**yigL (Pyridoxal phosphate phosphatase YigL) in Escherichia coli**

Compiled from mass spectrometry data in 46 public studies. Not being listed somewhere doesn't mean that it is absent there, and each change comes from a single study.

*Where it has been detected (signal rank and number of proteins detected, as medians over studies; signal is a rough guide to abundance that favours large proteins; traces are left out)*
cultured cells	no. 1000 of 2000 (39 studies, middle half 810 to 1300)
cultured cells (Escherichia coli with Piromyces finnis)	no. 960 of 1600 (1 study)
cultured cells (Escherichia coli with Escherichia virus T7)	no. 1300 of 2700 (1 study)
cultured cells (Escherichia coli with Escherichia phage hildybeyeler)	no. 1300 of 2400 (1 study)
biofilm	no. 1400 of 2100 (2 studies, 1100 to 1600)

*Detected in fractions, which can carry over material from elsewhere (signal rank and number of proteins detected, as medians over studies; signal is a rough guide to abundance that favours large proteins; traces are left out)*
cultured cells, soluble fraction	no. 610 of 2100 (1 study)

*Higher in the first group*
5x rnpA49 amplification vs rnpA49 parent, both at 30 C, in Escherichia coli K-12 MG1655 cultures: 1.4x (n=2)
5x rnpA49 amplification vs rnpA49 parent, both at 40 C, in Escherichia coli K-12 MG1655 cultures: 1.5x (n=2)
tolC ybjP double deletion vs wild type, exponential phase, in Escherichia coli BW25113 cells grown in Mueller Hinton broth, exponential phase: 1.7x (n=3)

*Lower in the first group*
aerobic vs anaerobic growth, wild type, in Escherichia coli K-12 MG1655 cells grown in MOPS glucose minimal medium: 1.5x (n=3)
90 min outgrowth vs stationary phase (0 min), in Escherichia coli K-12 cells growing in LB: quantified only in 0 min (n=2)
sdsR deletion vs wild type, in Escherichia coli K-12 MG1655 cells grown in Gutnick minimal medium and nitrogen-starved for 24 h: 1.5x (n=3)